# Proteasome subunit beta (PSMB5) in Oryctolagus cuniculus

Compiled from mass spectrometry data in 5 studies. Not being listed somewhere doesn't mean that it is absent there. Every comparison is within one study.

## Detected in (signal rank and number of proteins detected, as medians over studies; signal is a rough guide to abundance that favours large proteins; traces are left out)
• seminal plasma | #160 of 460 (1 study)
• liver (Oryctolagus cuniculus with Rabbit haemorrhagic disease virus) | #550 of 1200 (1 study)
• heart left ventricle | #1200 of 4300 (1 study)
• liver | #650 of 970 (2 studies, 560 to 740)

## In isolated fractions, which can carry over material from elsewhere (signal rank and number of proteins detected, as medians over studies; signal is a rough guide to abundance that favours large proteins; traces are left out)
• brain, extracellular vesicles | #91 of 1600 (1 study)